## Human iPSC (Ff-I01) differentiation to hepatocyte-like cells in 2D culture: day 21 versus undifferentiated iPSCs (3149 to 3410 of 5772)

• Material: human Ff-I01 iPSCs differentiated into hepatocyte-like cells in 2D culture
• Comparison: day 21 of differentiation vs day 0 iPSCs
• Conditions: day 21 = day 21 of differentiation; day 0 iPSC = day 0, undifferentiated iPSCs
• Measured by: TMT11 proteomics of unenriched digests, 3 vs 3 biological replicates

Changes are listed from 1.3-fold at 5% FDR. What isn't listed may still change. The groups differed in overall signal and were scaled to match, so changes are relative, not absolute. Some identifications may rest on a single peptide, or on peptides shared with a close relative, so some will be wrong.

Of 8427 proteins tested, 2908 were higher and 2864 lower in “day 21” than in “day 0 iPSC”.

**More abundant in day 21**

| gene name | name | factor | consistent replicates |
| --- | --- | --- | --- |
| ODR4 | Protein odr-4 homolog | 3.1-fold | 3/3 |
| SPINT2 | Kunitz-type protease inhibitor 2 | 3.1-fold | 3/3 |
| MDH2 | Malate dehydrogenase, mitochondrial | 3.1-fold | 3/3 |
| PLXNB2 | Plexin-B2 | 3.1-fold | 3/3 |
| CANT1 | Soluble calcium-activated nucleotidase 1 | 3.1-fold | 3/3 |
| SPIRE1 | Protein spire homolog 1 | 3.1-fold | 3/3 |
| NEXN | Nexilin | 3.1-fold | 3/3 |
| RASA4B | Ras GTPase-activating protein 4 | 3.1-fold | 3/3 |
| CYB5B | Cytochrome b5 type B | 3.1-fold | 3/3 |
| LYRM2 | LYR motif-containing protein 2 | 3.1-fold | 3/3 |
| RHBDD3 | Rhomboid domain-containing protein 3 | 3.1-fold | 3/3 |
| PEX26 | Peroxisome assembly protein 26 | 3.1-fold | 3/3 |
| EVI5 | Ecotropic viral integration site 5 protein homolog | 3-fold | 3/3 |
| CAMK2B | Calcium/calmodulin-dependent protein kinase type II subunit beta | 3-fold | 2/2 |
| TPRG1L | Tumor protein p63-regulated gene 1-like protein | 3-fold | 3/3 |
| F8W181 |  | 3-fold | 3/3 |
| EIF2AK3 | Eukaryotic translation initiation factor 2-alpha kinase 3 | 3-fold | 3/3 |
| IARS2 | Isoleucine--tRNA ligase, mitochondrial | 3-fold | 3/3 |
| DGLUCY | D-glutamate cyclase, mitochondrial | 3-fold | 3/3 |
| PPFIBP2 | Liprin-beta-2 | 3-fold | 3/3 |
| B3GLCT | Beta-1,3-glucosyltransferase | 3-fold | 3/3 |
| BAMBI | BMP and activin membrane-bound inhibitor homolog | 3-fold | 2/2 |
| TSPAN14 | Tetraspanin-14 | 3-fold | 3/3 |
| UXS1 | UDP-glucuronic acid decarboxylase 1 | 3-fold | 3/3 |
| SYPL1 | Synaptophysin-like protein 1 | 3-fold | 3/3 |
| TMEM68 | DGAT1/2-independent enzyme synthesizing storage lipids | 3-fold | 3/3 |
| SSH3 | Protein phosphatase Slingshot homolog 3 | 3-fold | 3/3 |
| MREG | Melanoregulin | 3-fold | 3/3 |
| ARFGEF2 | Brefeldin A-inhibited guanine nucleotide-exchange protein 2 | 3-fold | 3/3 |
| SNX30 | Sorting nexin-30 | 3-fold | 3/3 |
| DUSP22 | Dual specificity protein phosphatase 22 | 3-fold | 3/3 |
| TMLHE | Trimethyllysine dioxygenase, mitochondrial | 3-fold | 3/3 |
| FADS2 | Acyl-CoA 6-desaturase | 3-fold | 3/3 |
| APOL2 | Apolipoprotein L2 | 3-fold | 3/3 |
| CPN2 | Carboxypeptidase N subunit 2 | 3-fold | 3/3 |
| PDLIM1 | PDZ and LIM domain protein 1 | 3-fold | 3/3 |
| ENPP1 | Ectonucleotide pyrophosphatase/phosphodiesterase family member 1 | 3-fold | 3/3 |
| NIT2 | Omega-amidase NIT2 | 3-fold | 3/3 |
| EGFL7 | Epidermal growth factor-like protein 7 | 3-fold | 3/3 |
| SLMAP | Sarcolemmal membrane-associated protein | 3-fold | 3/3 |
| DOCK4 | Dedicator of cytokinesis protein 4 | 3-fold | 3/3 |
| EMC1 | ER membrane protein complex subunit 1 | 3-fold | 3/3 |
| CCDC90B | Coiled-coil domain-containing protein 90B, mitochondrial | 3-fold | 3/3 |
| C19orf66 | UPF0515 protein C19orf66 | 3-fold | 3/3 |
| GNA13 | Guanine nucleotide-binding protein subunit alpha-13 | 3-fold | 3/3 |
| SLC35E1 | Solute carrier family 35 member E1 | 3-fold | 3/3 |
| TMEM70 | Transmembrane protein 70, mitochondrial | 3-fold | 3/3 |
| MT-CO2 | Cytochrome c oxidase subunit 2 | 3-fold | 3/3 |
| CALU | Calumenin | 3-fold | 3/3 |
| TOR1B | Torsin-1B | 3-fold | 3/3 |
| FDX2 | Ferredoxin-2, mitochondrial | 3-fold | 3/3 |
| WNT11 | Protein Wnt-11 | 3-fold | 3/3 |
| LASP1 | LIM and SH3 domain protein 1 | 3-fold | 3/3 |
| ITPR2 | Inositol 1,4,5-trisphosphate-gated calcium channel ITPR2 | 3-fold | 3/3 |
| VDAC2 | Non-selective voltage-gated ion channel VDAC2 | 3-fold | 3/3 |
| CLGN | Calmegin | 3-fold | 3/3 |
| YIPF1 | Protein YIPF | 3-fold | 3/3 |
| NME6 | Nucleoside diphosphate kinase | 3-fold | 3/3 |
| ARV1 | Protein ARV1 | 3-fold | 3/3 |
| VAPB | Vesicle-associated membrane protein-associated protein B/C | 3-fold | 3/3 |
| RAB3IL1 | Guanine nucleotide exchange factor for Rab-3A | 3-fold | 3/3 |
| CFL2 | Cofilin-2 | 3-fold | 3/3 |
| SMARCD3 | SWI/SNF-related matrix-associated actin-dependent regulator of chromatin subfamily D member 3 | 3-fold | 3/3 |
| SLC25A13 | Electrogenic aspartate/glutamate antiporter SLC25A13, mitochondrial | 3-fold | 3/3 |
| PDIA3 | Protein disulfide-isomerase A6 | 3-fold | 3/3 |
| KDSR | 3-ketodihydrosphingosine reductase | 3-fold | 3/3 |
| SEC16A | Protein transport protein Sec16A | 3-fold | 3/3 |
| LIN54 | Protein lin-54 homolog | 3-fold | 2/2 |
| PNPLA6 | Patatin-like phospholipase domain-containing protein 6 | 3-fold | 3/3 |
| PRKAA1 | 5'-AMP-activated protein kinase catalytic subunit alpha-1 | 3-fold | 3/3 |
| ZHX1 | Zinc fingers and homeoboxes protein 1 | 2.9-fold | 2/2 |
| COG2 | Conserved oligomeric Golgi complex subunit 2 | 2.9-fold | 3/3 |
| INPP5F | Phosphatidylinositide phosphatase SAC2 | 2.9-fold | 3/3 |
| PLA2G15 | Lysosomal phospholipase A and acyltransferase | 2.9-fold | 3/3 |
| FAM91A1 | Protein FAM91A1 | 2.9-fold | 3/3 |
| DIAPH1 | Protein diaphanous homolog 1 | 2.9-fold | 3/3 |
| PLD3 | 5'-3' exonuclease PLD3 | 2.9-fold | 3/3 |
| IBA57 | Iron-sulfur cluster assembly factor IBA57, mitochondrial | 2.9-fold | 3/3 |
| MACO1 | Macoilin | 2.9-fold | 3/3 |
| TMEM35B | Transmembrane protein 35B | 2.9-fold | 2/2 |
| AMT | Aminomethyltransferase, mitochondrial | 2.9-fold | 3/3 |
| BMP2K | BMP-2-inducible protein kinase | 2.9-fold | 3/3 |
| CTNND1 | Catenin delta-1 | 2.9-fold | 3/3 |
| COPA | Coatomer subunit alpha | 2.9-fold | 3/3 |
| ENTPD4 | Ectonucleoside triphosphate diphosphohydrolase 4 | 2.9-fold | 3/3 |
| DGUOK | Deoxyguanosine kinase, mitochondrial | 2.9-fold | 3/3 |
| SLC5A3 | Sodium/myo-inositol cotransporter | 2.9-fold | 3/3 |
| PEX6 | Peroxisomal ATPase PEX6 | 2.9-fold | 3/3 |
| TMEM109 | Voltage-gated monoatomic cation channel TMEM109 | 2.9-fold | 3/3 |
| CEP350 | Centrosome-associated protein 350 | 2.9-fold | 3/3 |
| SPTLC3 | Serine palmitoyltransferase 3 | 2.9-fold | 3/3 |
| CNP | 2',3'-cyclic-nucleotide 3'-phosphodiesterase | 2.9-fold | 3/3 |
| KIF4A | Chromosome-associated kinesin KIF4A | 2.9-fold | 3/3 |
| NDUFC2 | NADH dehydrogenase [ubiquinone] 1 subunit C2 | 2.9-fold | 3/3 |
| DNAJC16 | DnaJ homolog subfamily C member 16 | 2.9-fold | 3/3 |
| GOLGA1 | Golgin subfamily A member 1 | 2.9-fold | 3/3 |
| RAB1B | Ras-related protein Rab-1B | 2.9-fold | 3/3 |
| HEMK1 | MTRF1L release factor glutamine methyltransferase | 2.9-fold | 3/3 |
| GCAT | 2-amino-3-ketobutyrate coenzyme A ligase, mitochondrial | 2.9-fold | 3/3 |
| ATP13A2 | Polyamine-transporting ATPase 13A2 | 2.9-fold | 3/3 |
| SNX19 | Sorting nexin-19 | 2.9-fold | 3/3 |
| NEK6 | Serine/threonine-protein kinase Nek6 | 2.9-fold | 3/3 |
| CYC1 | Cytochrome c1, heme protein, mitochondrial | 2.9-fold | 3/3 |
| CTNND2 | Catenin delta-2 | 2.9-fold | 3/3 |
| RHOG | Rho-related GTP-binding protein RhoG | 2.9-fold | 3/3 |
| GANAB | Neutral alpha-glucosidase AB | 2.9-fold | 3/3 |
| RNF17 | RING finger protein 17 | 2.9-fold | 3/3 |
| NRAS | GTPase NRas | 2.9-fold | 3/3 |
| COA3 | Cytochrome c oxidase assembly factor 3 homolog, mitochondrial | 2.9-fold | 3/3 |
| MICOS13 | MICOS complex subunit MIC13 | 2.9-fold | 3/3 |
| SEC22A | Vesicle-trafficking protein SEC22a | 2.9-fold | 3/3 |
| PIGU | GPI-anchor transamidase component PIGU | 2.9-fold | 3/3 |
| ATP5ME | ATP synthase F(0) complex subunit e, mitochondrial | 2.9-fold | 3/3 |
| GALE | UDP-glucose 4-epimerase | 2.9-fold | 3/3 |
| LIPG | Endothelial lipase | 2.9-fold | 3/3 |
| RAB3A | Ras-related protein Rab-3A | 2.9-fold | 3/3 |
| SBDS | Ribosome maturation protein SBDS | 2.9-fold | 3/3 |
| CACNG6 | Voltage-dependent calcium channel gamma-6 subunit | 2.9-fold | 3/3 |
| TMEM189 | Transmembrane protein 189 | 2.9-fold | 3/3 |
| TMX3 | Protein disulfide-isomerase TMX3 | 2.9-fold | 3/3 |
| DENND2B | DENN domain-containing protein 2B | 2.9-fold | 3/3 |
| GOLGB1 | Golgin subfamily B member 1 | 2.9-fold | 3/3 |
| PEPD | Xaa-Pro dipeptidase | 2.9-fold | 3/3 |
| PHLDB3 | Pleckstrin homology-like domain family B member 3 | 2.8-fold | 3/3 |
| TRIM23 | E3 ubiquitin-protein ligase TRIM23 | 2.8-fold | 3/3 |
| FRMD8 | FERM domain-containing protein 8 | 2.8-fold | 3/3 |
| VAMP7 | Vesicle-associated membrane protein 7 | 2.8-fold | 3/3 |
| SCAMP4 | Secretory carrier-associated membrane protein 4 | 2.8-fold | 3/3 |
| LEFTY1 | Left-right determination factor 1 | 2.8-fold | 3/3 |
| QPRT | Nicotinate-nucleotide pyrophosphorylase [carboxylating] | 2.8-fold | 3/3 |
| CPD | Carboxypeptidase D | 2.8-fold | 3/3 |

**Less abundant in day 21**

| symbol | description | factor | consistent replicates |
| --- | --- | --- | --- |
| DUS2 | tRNA-dihydrouridine(20) synthase | 2.4-fold | 3/3 |
| WWP2 | NEDD4-like E3 ubiquitin-protein ligase WWP2 | 2.4-fold | 3/3 |
| DCP1B | mRNA-decapping enzyme 1B | 2.4-fold | 3/3 |
| EXOSC8 | Exosome complex component RRP43 | 2.4-fold | 3/3 |
| KIF7 | Kinesin-like protein KIF7 | 2.4-fold | 3/3 |
| NRBP1 | Nuclear receptor-binding protein | 2.4-fold | 3/3 |
| CCDC12 | Coiled-coil domain-containing protein 12 | 2.4-fold | 3/3 |
| USP7 | Ubiquitin carboxyl-terminal hydrolase 7 | 2.4-fold | 3/3 |
| PSMA4 | Proteasome subunit alpha type-4 | 2.4-fold | 3/3 |
| STXBP4 | Syntaxin-binding protein 4 | 2.4-fold | 3/3 |
| ADGRL1 | Adhesion G protein-coupled receptor L1 | 2.4-fold | 3/3 |
| POLR2M | DNA-directed RNA polymerase II subunit GRINL1A, isoforms 4/5 | 2.3-fold | 3/3 |
| NUP155 | Nuclear pore complex protein Nup155 | 2.3-fold | 3/3 |
| PAIP2 | Polyadenylate-binding protein-interacting protein 2 | 2.3-fold | 3/3 |
| CNBP | CCHC-type zinc finger nucleic acid binding protein | 2.3-fold | 3/3 |
| EIF4H | Eukaryotic translation initiation factor 4H | 2.3-fold | 3/3 |
| ELP2 | Elongator complex protein 2 | 2.3-fold | 3/3 |
| CCDC71L | Coiled-coil domain-containing protein 71L | 2.3-fold | 3/3 |
| PPIL1 | Peptidyl-prolyl cis-trans isomerase-like 1 | 2.3-fold | 3/3 |
| PBX2 | Pre-B-cell leukemia transcription factor 2 | 2.3-fold | 3/3 |
| TCOF1 | Treacle protein | 2.3-fold | 3/3 |
| SNAPC4 | snRNA-activating protein complex subunit 4 | 2.3-fold | 3/3 |
| SNX21 | Sorting nexin-21 | 2.3-fold | 3/3 |
| MAGOH | Protein mago nashi homolog | 2.3-fold | 3/3 |
| PGM2L1 | Glucose 1,6-bisphosphate synthase | 2.3-fold | 3/3 |
| ARMCX4 | Armadillo repeat-containing X-linked protein 4 | 2.3-fold | 3/3 |
| MEN1 | Menin | 2.3-fold | 3/3 |
| DNAJC2 | DnaJ homolog subfamily C member 2 | 2.3-fold | 3/3 |
| NUP133 | Nuclear pore complex protein Nup133 | 2.3-fold | 3/3 |
| SRA1 | Steroid receptor RNA activator 1 | 2.3-fold | 3/3 |
| ELOF1 | Transcription elongation factor 1 homolog | 2.3-fold | 3/3 |
| HAUS5 | HAUS augmin-like complex subunit 5 | 2.3-fold | 3/3 |
| KAT8 | Histone acetyltransferase KAT8 | 2.3-fold | 3/3 |
| ZNF787 | Zinc finger protein 787 | 2.3-fold | 3/3 |
| METTL2B | tRNA N(3)-cytidine methyltransferase METTL2B | 2.3-fold | 3/3 |
| KLHL26 | Kelch-like protein 26 | 2.3-fold | 3/3 |
| TAF7 | Transcription initiation factor TFIID subunit 7 | 2.3-fold | 3/3 |
| TARBP1 | tRNA (guanosine(18)-2'-O)-methyltransferase TARBP1 | 2.3-fold | 3/3 |
| PHKA1 | Phosphorylase b kinase regulatory subunit alpha, skeletal muscle isoform | 2.3-fold | 3/3 |
| ZC3HC1 | Nuclear-interacting partner of ALK | 2.3-fold | 3/3 |
| ZC3H10 | Zinc finger CCCH domain-containing protein 10 | 2.3-fold | 3/3 |
| HBS1L | HBS1-like protein | 2.3-fold | 3/3 |
| EIF1 | Eukaryotic translation initiation factor 1 | 2.3-fold | 3/3 |
| LDB1 | LIM domain-binding protein 1 | 2.3-fold | 3/3 |
| PATZ1 | POZ-, AT hook-, and zinc finger-containing protein 1 | 2.3-fold | 3/3 |
| SENP6 | Sentrin-specific protease 6 | 2.3-fold | 3/3 |
| COPS6 | COP9 signalosome complex subunit 6 | 2.3-fold | 3/3 |
| NUDT21 | Cleavage and polyadenylation specificity factor subunit 5 | 2.3-fold | 3/3 |
| S100PBP | S100P-binding protein | 2.3-fold | 2/2 |
| DUS1L | tRNA-dihydrouridine(16/17) synthase [NAD(P)(+)]-like | 2.3-fold | 3/3 |
| PCIF1 | mRNA (2'-O-methyladenosine-N(6)-)-methyltransferase | 2.3-fold | 3/3 |
| KCTD12 | BTB/POZ domain-containing protein KCTD12 | 2.3-fold | 3/3 |
| Mgu | Uroporphyrinogen-III synthase | 2.3-fold | 3/3 |
| NOL12 | Nucleolar protein 12 | 2.3-fold | 3/3 |
| ASPSCR1 | Tether containing UBX domain for GLUT4 | 2.3-fold | 3/3 |
| LYAR | Cell growth-regulating nucleolar protein | 2.3-fold | 3/3 |
| CIAO2B | Cytosolic iron-sulfur assembly component 2B | 2.3-fold | 3/3 |
| SAP30BP | SAP30-binding protein | 2.3-fold | 3/3 |
| DNAJC8 | DnaJ homolog subfamily C member 8 | 2.3-fold | 3/3 |
| RPE | Ribulose-phosphate 3-epimerase | 2.3-fold | 3/3 |
| FAM133B | Protein FAM133B | 2.3-fold | 2/2 |
| EIF4A1 | Eukaryotic initiation factor 4A-I | 2.3-fold | 3/3 |
| PFKP | ATP-dependent 6-phosphofructokinase, platelet type | 2.3-fold | 3/3 |
| LXN | Latexin | 2.3-fold | 3/3 |
| CHCHD5 | Coiled-coil-helix-coiled-coil-helix domain-containing protein 5 | 2.3-fold | 3/3 |
| LSM5 | U6 snRNA-associated Sm-like protein LSm5 | 2.3-fold | 3/3 |
| CD58 | Lymphocyte function-associated antigen 3 | 2.3-fold | 2/2 |
| ADAL | Adenosine deaminase-like protein | 2.3-fold | 2/2 |
| APP | Amyloid-beta precursor protein | 2.3-fold | 3/3 |
| REEP2 | Receptor expression-enhancing protein | 2.3-fold | 3/3 |
| CDC26 | Anaphase-promoting complex subunit CDC26 | 2.3-fold | 3/3 |
| ING5 | Inhibitor of growth protein 5 | 2.3-fold | 3/3 |
| COPS4 | COP9 signalosome complex subunit 4 | 2.3-fold | 3/3 |
| BIRC6 | Dual E2 ubiquitin-conjugating enzyme/E3 ubiquitin-protein ligase BIRC6 | 2.3-fold | 3/3 |
| POLR2I | DNA-directed RNA polymerase II subunit RPB9 | 2.3-fold | 3/3 |
| RAB13 | Ras-related protein Rab-13 | 2.3-fold | 3/3 |
| KIF22 | Kinesin-like protein KIF22 | 2.3-fold | 3/3 |
| PLS1 | Plastin-1 | 2.3-fold | 3/3 |
| HDGF | Hepatoma-derived growth factor | 2.3-fold | 3/3 |
| DIS3L2 | DIS3-like exonuclease 2 | 2.3-fold | 3/3 |
| TUT1 | Speckle targeted PIP5K1A-regulated poly(A) polymerase | 2.3-fold | 3/3 |
| ABRACL | Costars family protein ABRACL | 2.3-fold | 3/3 |
| SURF2 | Surfeit locus protein 2 | 2.3-fold | 3/3 |
| AHDC1 | Transcription factor Gibbin | 2.3-fold | 3/3 |
| E2F4 | Transcription factor E2F4 | 2.3-fold | 3/3 |
| ENOPH1 | Enolase-phosphatase E1 | 2.3-fold | 3/3 |
| ZPR1 | Zinc finger protein ZPR1 | 2.3-fold | 3/3 |
| JADE1 | Protein Jade-1 | 2.3-fold | 3/3 |
| RNF114 | E3 ubiquitin-protein ligase RNF114 | 2.3-fold | 3/3 |
| BCL7B | B-cell CLL/lymphoma 7 protein family member B | 2.3-fold | 2/2 |
| CLASRP | CLK4-associating serine/arginine rich protein | 2.3-fold | 3/3 |
| AMMECR1 | Nuclear protein AMMECR1 | 2.3-fold | 3/3 |
| PPME1 | Protein phosphatase methylesterase 1 | 2.3-fold | 3/3 |
| AVEN | Cell death regulator Aven | 2.3-fold | 3/3 |
| EXOSC1 | Exosome complex component CSL4 | 2.3-fold | 3/3 |
| H2BC12L | Histone H2B type F-S | 2.3-fold | 3/3 |
| BPTF | Nucleosome-remodeling factor subunit BPTF | 2.3-fold | 3/3 |
| XRCC5 | X-ray repair cross-complementing protein 5 | 2.3-fold | 3/3 |
| SUGP1 | SURP and G-patch domain-containing protein 1 | 2.3-fold | 3/3 |
| ZNF8 | Zinc finger protein 8 | 2.3-fold | 3/3 |
| PARP2 | Poly [ADP-ribose] polymerase | 2.3-fold | 3/3 |
| TYSND1 | Peroxisomal leader peptide-processing protease | 2.3-fold | 3/3 |
| STIP1 | Stress-induced-phosphoprotein 1 | 2.3-fold | 3/3 |
| NUP93 | Nuclear pore complex protein Nup93 | 2.3-fold | 3/3 |
| TAF6 | Transcription initiation factor TFIID subunit 6 | 2.3-fold | 3/3 |
| ZNF281 | Zinc finger protein 281 | 2.3-fold | 3/3 |
| IRGQ | Immunity-related GTPase family Q protein | 2.3-fold | 3/3 |
| ZNF428 | Zinc finger protein 428 | 2.3-fold | 3/3 |
| IMP3 | U3 small nucleolar ribonucleoprotein protein IMP3 | 2.3-fold | 3/3 |
| LPAR2 | Lysophosphatidic acid receptor 2 | 2.3-fold | 3/3 |
| SYNGR3 | Synaptogyrin-3 | 2.3-fold | 3/3 |
| ARIH2 | E3 ubiquitin-protein ligase ARIH2 | 2.3-fold | 3/3 |
| PPP2CB | Serine/threonine-protein phosphatase 2A catalytic subunit beta isoform | 2.3-fold | 3/3 |
| ETF1 | Eukaryotic peptide chain release factor subunit 1 | 2.3-fold | 3/3 |
| NCOA2 | Nuclear receptor coactivator 2 | 2.3-fold | 3/3 |
| GATAD2B | Transcriptional repressor p66-beta | 2.3-fold | 3/3 |
| MAP3K1 | Mitogen-activated protein kinase kinase kinase 1 | 2.3-fold | 3/3 |
| SERBP1 | SERPINE1 mRNA-binding protein 1 | 2.3-fold | 3/3 |
| EMSY | BRCA2-interacting transcriptional repressor EMSY | 2.3-fold | 3/3 |
| LSM6 | U6 snRNA-associated Sm-like protein LSm6 | 2.3-fold | 3/3 |
| NELFB | Negative elongation factor B | 2.3-fold | 3/3 |
| NAP1L4 | Nucleosome assembly protein 1-like 4 | 2.3-fold | 3/3 |
| CAPRIN1 | Caprin-1 | 2.3-fold | 3/3 |
| TLK2 | Serine/threonine-protein kinase tousled-like 2 | 2.3-fold | 3/3 |
| PPIH | Peptidyl-prolyl cis-trans isomerase H | 2.3-fold | 3/3 |
| PPIA | Peptidyl-prolyl cis-trans isomerase A | 2.3-fold | 3/3 |
| HNRNPA1 | Heterogeneous nuclear ribonucleoprotein A1 | 2.2-fold | 3/3 |
| BTAF1 | TATA-binding protein-associated factor 172 | 2.2-fold | 3/3 |
| BPGM | Bisphosphoglycerate mutase | 2.2-fold | 3/3 |
| BBX | HMG box transcription factor BBX | 2.2-fold | 3/3 |
| MAP1LC3B | Microtubule-associated proteins 1A/1B light chain 3B | 2.2-fold | 3/3 |